## Mus musculus Lysosomal-trafficking regulator (Lyst)

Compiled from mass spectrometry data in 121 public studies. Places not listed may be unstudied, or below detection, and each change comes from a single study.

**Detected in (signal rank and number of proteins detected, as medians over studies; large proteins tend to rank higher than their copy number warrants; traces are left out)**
• nucleus pulposus; no. 400 of 4300 (1 study)
• Hoxb8-derived neutrophils; no. 580 of 3900 (1 study)
• bone marrow neutrophils; no. 1100 of 4200 (1 study)
• natural killer cells; no. 1400 of 4600 (1 study)
• MIN6 cells; no. 2000 of 8300 (1 study)
• Hoxb8 progenitor cells; no. 1500 of 4800 (1 study)
• lung neutrophils; no. 1500 of 4200 (1 study)
• B cells; no. 2100 of 7000 (2 studies, 530 to 3700)
• cortical GFP-negative cells; no. 1700 of 3900 (2 studies, 1000 to 2500)
• subcutaneous adipose tissue; no. 2700 of 8700 (1 study)
• visceral adipose tissue; no. 2800 of 8700 (1 study)
• retina; no. 2600 of 7300 (3 studies, 2200 to 2700)
• cerebral cortex; no. 2500 of 6500 (4 studies, 1600 to 3400)
• spermatocytes; no. 2600 of 7000 (1 study)
• thalamus; no. 3000 of 8800 (1 study)
• alveolar macrophages; no. 2000 of 4000 (1 study)
• IMG microglial cells; no. 2900 of 7700 (2 studies, 2700 to 3200)
• lung fibroblasts; no. 2900 of 7100 (1 study)
• olfactory bulb; no. 2500 of 4800 (2 studies, 1800 to 3100)
• blood myeloid cells; no. 2900 of 6000 (1 study)
• bone marrow-derived macrophages; no. 3300 of 7800 (3 studies, 1500 to 5300)
• synovial fluid cells; no. 2100 of 3100 (1 study)
• brain; no. 3000 of 6300 (14 studies, middle half 2400 to 3700)
• B16 cells; no. 2800 of 5600 (1 study)
• hippocampus; no. 2700 of 5100 (14 studies, middle half 1700 to 3200)
• marginal zone B cells; no. 2700 of 4900 (1 study)
• splenic marginal zone B cells; no. 2700 of 4900 (1 study)
• Th17 cells; no. 3100 of 6000 (1 study)
• Th2 cells; no. 3400 of 7200 (1 study)
• testis; no. 3500 of 7500 (2 studies, 1800 to 5300)
• kidney; no. 4200 of 11000 (1 study)
• brown adipose tissue; no. 3700 of 7900 (1 study)
• striatum; no. 3400 of 6500 (5 studies, 1000 to 4200)
• N9 microglia; no. 3400 of 6300 (1 study)
• mast cells; no. 3500 of 6600 (1 study)
• adipose tissue; no. 3500 of 6500 (1 study)
• prefrontal cortex; no. 3500 of 6300 (2 studies, 2900 to 4100)
• forearm bone; no. 3600 of 6400 (1 study)
• dentate gyrus; no. 3100 of 4700 (1 study)
• cortical neurons; no. 4200 of 8600 (1 study)
• activated B cells; no. 4000 of 7800 (2 studies)
• CD8+ T cells; no. 3800 of 6900 (4 studies, 2700 to 4700)
• cerebellum; no. 3700 of 6600 (3 studies, 900 to 4700)
• cancer-associated fibroblasts; no. 3500 of 5500 (1 study)
• pelvis; no. 3700 of 6100 (1 study)
• spermatogonia; no. 4100 of 7300 (1 study)
• femur; no. 3800 of 6200 (1 study)
• liver; no. 4000 of 6800 (6 studies, 2700 to 4300)
• BV-2 cells; no. 4100 of 7100 (2 studies, 2600 to 5500)
• spinal cord; no. 4200 of 6900 (1 study)
• forebrain; no. 4400 of 7600 (1 study)
• B16-F10 cells; no. 4400 of 7400 (1 study)
• glomeruli; no. 5100 of 9700 (1 study)
• hippocampal neurons; no. 4600 of 8000 (1 study)
• blood progenitor cells; no. 4700 of 8300 (1 study)
• round spermatids; no. 4400 of 7000 (1 study)
• AML cells; no. 3900 of 5600 (1 study)
• NSC-34 cells; no. 4200 of 6300 (1 study)
• spinal cord macrophages; no. 5000 of 8400 (1 study)
• embryonic fibroblasts; no. 4800 of 7900 (2 studies, 3700 to 6000)
• thoracic aorta; no. 4900 of 7900 (1 study)
• primary neurons; no. 5300 of 9200 (1 study)
• kidney glomerulus; no. 5300 of 8800 (1 study)
• colon; no. 5200 of 8200 (2 studies, 4600 to 5800)
• CD4+ T cells; no. 5000 of 7400 (2 studies, 4800 to 5200)
• Hepa 1-6 cells; no. 5300 of 7800 (1 study)
• spleen; no. 5600 of 8300 (3 studies, 1600 to 6000)

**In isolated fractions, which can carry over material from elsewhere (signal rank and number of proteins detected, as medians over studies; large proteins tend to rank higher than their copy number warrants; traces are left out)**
• cerebral cortex, synaptoneurosomes; no. 1300 of 8600 (1 study)
• prefrontal cortex, synaptic membranes; no. 910 of 3100 (1 study)

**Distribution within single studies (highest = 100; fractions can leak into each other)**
• brain 100, liver 58, kidney 54

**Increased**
• primary B cells from mouse lymph nodes, activated in culture; rapamycin vs no rapamycin, both with anti-IgM + anti-CD40 + IL-4: 2-fold (n=3)
• cytoplasmic fraction of bone marrow cells from INR leukemic mice co-cultured with bone marrow endothelial cells; Compound 27 Elovl1 inhibitor (5 days) vs vehicle: 1.5-fold (n=3)
• membrane fraction of bone marrow cells from INR leukemic mice co-cultured with bone marrow endothelial cells; Compound 27 Elovl1 inhibitor (7 days) vs vehicle: 1.6-fold (n=3)
• brain of C57BL/6J mice; 4 weeks vs 1 week of age: 1.8-fold (n=9)
• primary CD4+ T cells from mice transduced with a Foxk1 vector vs primary CD4+ T cells from mice transduced with an empty vector; FOXK1 overexpression vs empty vector, both activated with CD3/CD28 for 48 h: 1.8-fold (n=4)
• mouse EPP2 pancreatic cancer cells with doxycycline-induced Cas9; 50 nM rapamycin (40 h) vs DMSO in Elp3 knockout cells: 1.5-fold (n=5)
• neutrophils differentiated from mouse Hoxb8 cells for 4 days vs mouse Hoxb8 cell-derived progenitors, before differentiation; day 4 neutrophils vs day 0 progenitors, control cells: 2.6-fold (n=3)
• kidney of C57BL/6J mice; 4 weeks vs 1 week of age: 1.8-fold (n=10)
• spleen of C57BL/6J mice; 4 weeks vs 1 week of age: 2.5-fold (n=10)

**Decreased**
• primary B cells from mouse lymph nodes; activated vs naive: 5-fold (n=3)
• CD19+ B cells sorted from lymph nodes of adult C57BL/6 mice; LPS and IL-4 (24 h) vs naive: 2.2-fold (n=3)
• splenic CD23+ B cells from mice, purified and stimulated in vitro; TLR9 ligand added vs none, in wild-type B cells stimulated with anti-IgM and anti-CD40: 1.3-fold (n=4)
• B cells purified from lymph nodes of adult C57BL/6 mice; anti-IgM (40 h) vs naive: 3.4-fold (n=3)
• B cells purified from lymph nodes of adult C57BL/6 mice; anti-IgM + anti-CD40 (40 h) vs naive: 3.1-fold (n=3)
• B cells purified from lymph nodes of adult C57BL/6 mice; anti-IgM + anti-CD40 + IL-4 (40 h) vs naive: 2.3-fold (n=3)
• B cells purified from lymph nodes of adult C57BL/6 mice; anti-IgM + IL-4 (40 h) vs naive: 2-fold (n=3)
• cultured primary mouse mast cells; IL-4 and IL-33 vs untreated: 1.9-fold (n=4)
• cultured primary mouse mast cells; IgE, IL-4 and IL-33 vs untreated: 1.8-fold (n=4)
• allograft tumors of mouse melanoma cells grown in C57BL/6 mice; Ndufs4 knockout vs non-targeting control: 1.9-fold (n=4)
• oocyte-like cells (mini-oocytes) induced in culture from mouse embryonic stem cells vs fully grown oocytes collected from ovaries of mice; 4F mini-oocytes (day 21) vs in vivo fully grown oocytes: 2.3-fold (n=3)
• oocyte-like cells (mini-oocytes) induced in culture from mouse embryonic stem cells vs fully grown oocytes collected from ovaries of mice; 8F mini-oocytes (day 21) vs in vivo fully grown oocytes: 2.3-fold (n=3)
• sorted male germ cells from mouse testis; early diplotene vs late pachytene spermatocytes: 2.1-fold (n=3)

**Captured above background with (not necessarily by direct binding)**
• streptavidin pull-downs of APEX2-biotinylated proteins from the substantia nigra pars compacta of adult mice with Anxa1-Cre-targeted dopamine neurons; Anxa1-Cre APEX2 pull-down vs Cre-negative control, Lrrk2 G2019S vehicle: 5.9-fold (n=3)

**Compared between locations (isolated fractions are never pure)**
• Mus musculus; kidney vs brain: 1.9-fold lower (n=2)
• Mus musculus; liver vs brain: 1.7-fold lower (n=2)

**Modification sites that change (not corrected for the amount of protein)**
• S1016 phosphorylation (P97412): muscle bundles of mice; compound 258 (2 h) vs vehicle (2 h): 1.8-fold higher (n=5)
• S1016 phosphorylation (P97412): muscle bundles of mice; compound 258 (30 min) vs vehicle (30 min): 1.8-fold higher (n=5)
• S1498 phosphorylation (P97412): mouse 3T3-L1 adipocytes differentiated in culture; dexamethasone vs untreated, both insulin-stimulated: 2.2-fold lower (n=4)
• S1503 phosphorylation (P97412): quiescent primary lung fibroblasts from mice, grown to confluence in culture; 450 mOsm/l medium vs 350 mOsm/l control, both at 37 °C: 1.6-fold higher (n=2)
• S1503 and/or S1504 phosphorylation (P97412): mouse 3T3-L1 adipocytes differentiated in culture; dexamethasone vs untreated, both insulin-stimulated: 1.6-fold lower (n=4)
• S1503 and/or S1504 phosphorylation (P97412): mouse 3T3-L1 adipocytes differentiated in culture; dexamethasone vs untreated, both unstimulated: 1.7-fold lower (n=4)
• S1503 and/or S1504 phosphorylation (P97412): mouse 3T3-L1 adipocytes differentiated in culture; TNF vs untreated, both unstimulated: 2.1-fold lower (n=4)
• S195 phosphorylation (P97412): 3T3-L1 adipocytes differentiated in culture from fibroblasts; BCNU and auranofin (2 h) vs untreated, both stimulated with insulin: 1.8-fold lower (n=4)
• S195 phosphorylation (P97412): 3T3-L1 adipocytes differentiated in culture from fibroblasts; insulin stimulation vs no insulin, both untreated: 2.7-fold higher (n=4)
• S195 phosphorylation (P97412): mouse 3T3-L1 adipocytes differentiated in culture; insulin (100 nM, 10 min) vs no insulin, in TNF-treated cells: 3.5-fold higher (n=4)
• S195 phosphorylation (P97412): mouse 3T3-L1 adipocytes differentiated in culture; insulin (100 nM, 10 min) vs no insulin, in MPQ-treated cells: 2.3-fold higher (n=4)
• S195 phosphorylation (P97412): mouse 3T3-L1 adipocytes differentiated in culture; insulin (100 nM, 10 min) vs no insulin, in antimycin A-treated cells: 1.9-fold higher (n=4)
• S195 phosphorylation (P97412): mouse 3T3-L1 adipocytes differentiated in culture; chronic insulin vs untreated, both insulin-stimulated: 1.6-fold lower (n=4); this study has 2 more such comparisons
• S195 phosphorylation (P97412): ULK1/ULK2 double knockout mouse embryonic fibroblasts; HBSS starvation (1 h) vs fed DMEM, in ULK1-re-expressing cells: 1.7-fold lower (n=5)
• S2156 phosphorylation (P97412): mouse 3T3-L1 adipocytes differentiated in culture; TNF vs untreated, both unstimulated: 6.2-fold lower (n=4)
• S2157 phosphorylation (P97412): mouse 3T3-L1 adipocytes differentiated in culture; dexamethasone vs untreated, both unstimulated: 4.4-fold lower (n=4)
• S216 phosphorylation (P97412): mouse 3T3-L1 adipocytes differentiated in culture; dexamethasone vs untreated, both unstimulated: 1.9-fold lower (n=4)
• S216 phosphorylation (P97412): mouse 3T3-L1 adipocytes differentiated in culture; TNF vs untreated, both unstimulated: 2.9-fold lower (n=4)
• S216 phosphorylation (P97412): mouse 3T3-L1 adipocytes differentiated in culture; antimycin A vs untreated, both unstimulated: 2-fold lower (n=4)
• S2160 phosphorylation (P97412): mouse 3T3-L1 adipocytes differentiated in culture; insulin (100 nM, 10 min) vs no insulin, in MPQ-treated cells: 2.1-fold lower (n=4)
• S2160 phosphorylation (P97412): mouse 3T3-L1 adipocytes differentiated in culture; dexamethasone vs untreated, both unstimulated: 4.1-fold lower (n=4)
• S2160 phosphorylation (P97412): mouse 3T3-L1 adipocytes differentiated in culture; TNF vs untreated, both unstimulated: 2.9-fold lower (n=4)
• S2160 phosphorylation (P97412): mouse 3T3-L1 adipocytes differentiated in culture; antimycin A vs untreated, both unstimulated: 2.7-fold lower (n=4)
• S2560 phosphorylation (P97412): mouse 3T3-L1 adipocytes differentiated in culture; dexamethasone vs untreated, both insulin-stimulated: 4.1-fold lower (n=4)
• S2560+S2564 phosphorylation (P97412): cortex of 4-6 week-old mice; TrkC D240A;D242A knock-in vs wild type: 1.8-fold lower (n=4)
• S2564 phosphorylation (P97412): mouse 3T3-L1 adipocytes differentiated in culture; dexamethasone vs untreated, both insulin-stimulated: 2.9-fold lower (n=4)
• S2564 phosphorylation (P97412): mouse 3T3-L1 adipocytes differentiated in culture; TNF vs untreated, both insulin-stimulated: 4.4-fold lower (n=4)
• S2614 phosphorylation (P97412): mouse 3T3-L1 adipocytes differentiated in culture; insulin (100 nM, 10 min) vs no insulin, in MPQ-treated cells: 1.9-fold lower (n=4)
• S2614 phosphorylation (P97412): liver of mice; long-acting glucagon analogue vs vehicle, chow diet: 2.8-fold higher (n=4)
• S669 phosphorylation (P97412): mouse 3T3-L1 adipocytes differentiated in culture; insulin (100 nM, 10 min) vs no insulin, in control cells: quantified only in control insulin (n=6)
• S866 phosphorylation (P97412): mouse 3T3-L1 adipocytes differentiated in culture; chronic insulin vs untreated, both insulin-stimulated: 1.9-fold lower (n=4)
• S866 phosphorylation (P97412): mouse 3T3-L1 adipocytes differentiated in culture; dexamethasone vs untreated, both insulin-stimulated: 3.1-fold lower (n=4)
• S866 phosphorylation (P97412): mouse 3T3-L1 adipocytes differentiated in culture; TNF vs untreated, both insulin-stimulated: 1.5-fold lower (n=4)
• S866 phosphorylation (P97412): cortex of 4-6 week-old mice; TrkC D240A;D242A knock-in vs wild type: 1.5-fold lower (n=4)